Xenopus tropicalis bcap31 (Endoplasmic reticulum transmembrane protein)

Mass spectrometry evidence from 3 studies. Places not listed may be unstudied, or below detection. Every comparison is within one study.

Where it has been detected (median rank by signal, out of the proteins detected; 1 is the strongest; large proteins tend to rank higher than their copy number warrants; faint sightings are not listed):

stratum corneum	rank 170 of 290 (1 study)
embryo	rank 770 of 1900 (1 study)
toe tip with claw	rank 1000 of 2100 (1 study)
back skin	rank 1200 of 2100 (1 study)

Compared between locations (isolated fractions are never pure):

clawless outer toe tips vs back skin — Xenopus tropicalis — 2.6× lower (n=3)